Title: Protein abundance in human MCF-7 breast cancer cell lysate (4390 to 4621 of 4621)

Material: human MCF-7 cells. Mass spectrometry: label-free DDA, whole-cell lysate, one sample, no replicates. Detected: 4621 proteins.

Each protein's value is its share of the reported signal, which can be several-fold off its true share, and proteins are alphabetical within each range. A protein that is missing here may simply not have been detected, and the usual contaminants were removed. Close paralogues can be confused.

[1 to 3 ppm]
gene	description
ANO10	Anoctamin-10
CHM	Rab proteins geranylgeranyltransferase component A 1
NFATC2	Nuclear factor of activated T-cells, cytoplasmic 2
OSBPL11	Oxysterol-binding protein-related protein 11
RBM23	Probable RNA-binding protein 23
TANC1	Protein TANC1
TNRC6A	Trinucleotide repeat-containing gene 6A protein

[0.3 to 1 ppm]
symbol	name
ACTR3B	Actin-related protein 3B
ADGRG6	Adhesion G-protein coupled receptor G6
AEBP2	Zinc finger protein AEBP2
AHDC1	Transcription factor Gibbin
ALKBH1	Nucleic acid dioxygenase ALKBH1
ANAPC16	Anaphase-promoting complex subunit 16
ANKRD11	Ankyrin repeat domain-containing protein 11
ANKS1A	Ankyrin repeat and SAM domain-containing protein 1A
APLP2	Amyloid beta precursor like protein 2
APPL2	DCC-interacting protein 13-beta
ARHGAP5	Rho GTPase-activating protein 5
ARHGEF12	Rho guanine nucleotide exchange factor 12
ARHGEF2	Rho guanine nucleotide exchange factor 2
ARID1B	AT-rich interactive domain-containing protein 1B
AVL9	Late secretory pathway protein AVL9 homolog
BAK1	Bcl-2 homologous antagonist/killer
BCAR1	Breast cancer anti-estrogen resistance protein 1
BLOC1S3	Biogenesis of lysosome-related organelles complex 1 subunit 3
C19orf47	Uncharacterized protein C19orf47
C1orf52	UPF0690 protein C1orf52
C2orf69	Mitochondrial protein C2orf69
CACUL1	CDK2-associated and cullin domain-containing protein 1
CASP8AP2	CASP8-associated protein 2
CCDC120	Coiled-coil domain-containing protein 120
CCM2	Cerebral cavernous malformations 2 protein
CDC23	Cell division cycle protein 23 homolog
CDCA2	Cell division cycle-associated protein 2
CDK5RAP2	CDK5 regulatory subunit-associated protein 2
CDKN2AIP	CDKN2A-interacting protein
CENPU	Centromere protein U
CEP131	Centrosomal protein of 131 kDa
CHD7	Chromodomain-helicase-DNA-binding protein 7
CLEC16A	Protein CLEC16A
CLSPN	Claspin
CROT	Peroxisomal carnitine O-octanoyltransferase
CTTNBP2NL	CTTNBP2 N-terminal-like protein
DCAF6	DDB1- and CUL4-associated factor 6
DGCR8	Microprocessor complex subunit DGCR8
DHX33	ATP-dependent RNA helicase DHX33
DIP2C	Disco-interacting protein 2 homolog C
DPH6	Diphthine--ammonia ligase
DPH7	Diphthine methyltransferase
DPP8	Dipeptidyl peptidase 8
DROSHA	Ribonuclease 3
DSN1	Kinetochore-associated protein DSN1 homolog
EBP	3-beta-hydroxysteroid-Delta(8),Delta(7)-isomerase
EEFSEC	Selenocysteine-specific elongation factor
EIF5A2	Eukaryotic translation initiation factor 5A-2
EPHA2	Ephrin type-A receptor 2
ESCO2	N-acetyltransferase ESCO2
FAM114A2	Protein FAM114A2
FAM120B	Constitutive coactivator of peroxisome proliferator-activated receptor gamma
FAM169A	Soluble lamin-associated protein of 75 kDa
FAM83D	Protein FAM83D
FCF1	rRNA-processing protein FCF1 homolog
FHIP2A	FHF complex subunit HOOK interacting protein 2A
FLYWCH1	FLYWCH-type zinc finger-containing protein 1
FNDC3A	Fibronectin type-III domain-containing protein 3A
FOCAD	Focadhesin
FYCO1	FYVE and coiled-coil domain-containing protein 1
GCC1	GRIP and coiled-coil domain-containing protein 1
GLCCI1	Glucocorticoid-induced transcript 1 protein
GLCE	D-glucuronyl C5-epimerase
GMEB1	Glucocorticoid modulatory element-binding protein 1
GNL3L	Guanine nucleotide-binding protein-like 3-like protein
GTF2H2	General transcription factor IIH subunit 2
HCFC2	Host cell factor 2
HELLS	Lymphoid-specific helicase
HOMER1	Homer protein homolog 1
IL17RA	Interleukin-17 receptor A
IMPACT	Protein IMPACT
ITCH	E3 ubiquitin-protein ligase Itchy homolog
JADE2	E3 ubiquitin-protein ligase Jade-2
KCTD10	BTB/POZ domain-containing adapter for CUL3-mediated RhoA degradation protein 3
KIAA1191	Putative monooxygenase p33MONOX
KIAA2013	Uncharacterized protein KIAA2013
KLF16	Krueppel-like factor 16
KTI12	Protein KTI12 homolog
KYAT1	Kynurenine--oxoglutarate transaminase 1
LARP1B	La-related protein 1B
LIMD1	LIM domain-containing protein 1
LIMD2	LIM domain-containing protein 2
LIN37	Protein lin-37 homolog
LLPH	Protein LLP homolog
LMO7	LIM domain only protein 7
LRP10	Low-density lipoprotein receptor-related protein 10
LRRC41	Leucine-rich repeat-containing protein 41
LRRFIP2	Leucine-rich repeat flightless-interacting protein 2
MACROH2A2	Core histone macro-H2A.2
MAP7D1	MAP7 domain-containing protein 1
MAX	Protein max
MGAT2	Alpha-1,6-mannosyl-glycoprotein 2-beta-N-acetylglucosaminyltransferase
MICALL1	MICAL-like protein 1
MINDY3	Ubiquitin carboxyl-terminal hydrolase MINDY-3
MMTAG2	Multiple myeloma tumor-associated protein 2
MOB1A	MOB kinase activator 1A
MOCOS	Molybdenum cofactor sulfurase
MPHOSPH6	M-phase phosphoprotein 6
MTO1	5-taurinomethyluridine-[tRNA] synthase subunit MTO1, mitochondrial
MYO18A	Unconventional myosin-XVIIIa
NBEA	Neurobeachin
NDC1	Nucleoporin NDC1
NDE1	Nuclear distribution protein nudE homolog 1
NEK9	Serine/threonine-protein kinase Nek9
NKAP	NF-kappa-B-activating protein
NME7	Nucleoside diphosphate kinase homolog 7
NRBF2	Nuclear receptor-binding factor 2
NSD1	Histone-lysine N-methyltransferase, H3 lysine-36 specific
NUBPL	Iron-sulfur cluster transfer protein NUBPL
OTUD7B	OTU domain-containing protein 7B
PANK2	Pantothenate kinase 2, mitochondrial
PDK1	[Pyruvate dehydrogenase (acetyl-transferring)] kinase isozyme 1, mitochondrial
PDSS1	All trans-polyprenyl-diphosphate synthase PDSS1
PI4K2A	Phosphatidylinositol 4-kinase type 2-alpha
PIGG	GPI ethanolamine phosphate transferase 2, catalytic subunit
PIK3CB	Phosphatidylinositol 4,5-bisphosphate 3-kinase catalytic subunit beta isoform
POLR3E	DNA-directed RNA polymerase III subunit RPC5
PPHLN1	Periphilin-1
PPP1R18	Phostensin
PRKD2	Serine/threonine-protein kinase D2
PRKRIP1	PRKR-interacting protein 1
PRR14L	Protein PRR14L
PTPN13	Tyrosine-protein phosphatase non-receptor type 13
PTPRJ	Receptor-type tyrosine-protein phosphatase eta
QPCTL	Glutaminyl-peptide cyclotransferase-like protein
RAD51AP1	RAD51-associated protein 1
RALBP1	RalA-binding protein 1
REST	RE1-silencing transcription factor
RNF10	E3 ubiquitin-protein ligase RNF10
RNF138	E3 ubiquitin-protein ligase RNF138
RNF2	E3 ubiquitin-protein ligase RING2
RNF34	E3 ubiquitin-protein ligase RNF34
SAPCD2	Suppressor APC domain-containing protein 2
SEC14L1	SEC14-like protein 1
SECISBP2	Selenocysteine insertion sequence-binding protein 2
SENP5	Sentrin-specific protease 5
SERPINB8	Serpin B8
SFXN4	Sideroflexin-4
SHROOM3	Protein Shroom3
SIK3	Serine/threonine-protein kinase SIK3
SINHCAF	SIN3-HDAC complex-associated factor
SLX9	Ribosome biogenesis protein SLX9 homolog
SMAD1	Mothers against decapentaplegic homolog 1
SP2	Transcription factor Sp2
SRBD1	S1 RNA-binding domain-containing protein 1
SRFBP1	Serum response factor-binding protein 1
SSH2	Protein phosphatase Slingshot homolog 2
TAF8	Transcription initiation factor TFIID subunit 8
TBC1D2	TBC1 domain family member 2A
TDRD3	Tudor domain-containing protein 3
TEPSIN	AP-4 complex accessory subunit Tepsin
TIMELESS	Protein timeless homolog
TIPIN	TIMELESS-interacting protein
TNRC6B	Trinucleotide repeat-containing gene 6B protein
TP53BP2	Apoptosis-stimulating of p53 protein 2
TRAF4	TNF receptor-associated factor 4
TSC2	Tuberin
TTC33	Tetratricopeptide repeat protein 33
TUBGCP3	Gamma-tubulin complex component 3
TUT1	Speckle targeted PIP5K1A-regulated poly(A) polymerase
UBE2E3	Ubiquitin-conjugating enzyme E2 E3
UBE2S	Ubiquitin-conjugating enzyme E2 S
UBE2T	Ubiquitin-conjugating enzyme E2 T
UBR1	E3 ubiquitin-protein ligase UBR1
UBXN6	UBX domain-containing protein 6
UTP25	U3 small nucleolar RNA-associated protein 25 homolog
VCPIP1	Deubiquitinating protein VCPIP1
VPS41	Vacuolar protein sorting-associated protein 41 homolog
WAC	WW domain-containing adapter protein with coiled-coil
XPO4	Exportin-4
XXYLT1	Xyloside xylosyltransferase 1
ZBTB40	Zinc finger and BTB domain-containing protein 40
ZDHHC20	Palmitoyltransferase ZDHHC20
ZMIZ1	Zinc finger MIZ domain-containing protein 1
ZNF141	Zinc finger protein 141
ZNF644	Zinc finger protein 644
ZNHIT6	Box C/D snoRNA protein 1

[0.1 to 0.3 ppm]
symbol	protein name
AFG2A	ATPase family gene 2 protein homolog A
APBB2	Amyloid beta precursor protein binding family B member 2
ARHGAP21	Rho GTPase-activating protein 21
ARHGAP24	Rho GTPase-activating protein 24
ARHGEF7	Rho guanine nucleotide exchange factor 7
ATAD2B	ATPase family AAA domain-containing protein 2B
ATG2B	Autophagy-related protein 2 homolog B
CCDC186	Coiled-coil domain-containing protein 186
CRACD	Capping protein-inhibiting regulator of actin dynamics
DHRS13	Dehydrogenase/reductase SDR family member 13
DOCK8	Dedicator of cytokinesis protein 8
EPHA1	Ephrin type-A receptor 1
FOXJ3	Forkhead box protein J3
FRA10AC1	Protein FRA10AC1
H3C15	Histone H3.2
HAUS4	HAUS augmin-like complex subunit 4
HEATR3	HEAT repeat-containing protein 3
KAT6B	Histone acetyltransferase KAT6B
MBNL3	Muscleblind-like protein 3
MED13L	Mediator of RNA polymerase II transcription subunit 13-like
MIOS	GATOR2 complex protein MIOS
MRNIP	MRN complex-interacting protein
MRPS24	Small ribosomal subunit protein uS3m
NBEAL2	Neurobeachin-like protein 2
NCKIPSD	NCK-interacting protein with SH3 domain
ODF2	Outer dense fiber protein 2
PRAG1	Inactive tyrosine-protein kinase PRAG1
RBBP8	DNA endonuclease RBBP8
RCOR3	REST corepressor 3
RNF168	E3 ubiquitin-protein ligase RNF168
SDE2	Splicing regulator SDE2
SECISBP2L	Selenocysteine insertion sequence-binding protein 2-like
SMG6	Telomerase-binding protein EST1A
SRR	Serine racemase
TCF20	Transcription factor 20
THAP4	Peroxynitrite isomerase THAP4
TRAF6	TNF receptor-associated factor 6
TSR3	18S rRNA aminocarboxypropyltransferase
TWNK	Twinkle mtDNA helicase
VPS37A	Vacuolar protein sorting-associated protein 37A
WDSUB1	WD repeat, SAM and U-box domain-containing protein 1
ZNF618	Zinc finger protein 618

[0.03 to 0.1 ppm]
symbol	protein name
FOXD3	Forkhead box protein D3
HPS5	BLOC-2 complex member HPS5
MEX3C	RNA-binding E3 ubiquitin-protein ligase MEX3C
RIN1	Ras and Rab interactor 1
TGS1	Trimethylguanosine synthase

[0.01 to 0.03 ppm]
gene	description
REEP4	Receptor expression-enhancing protein 4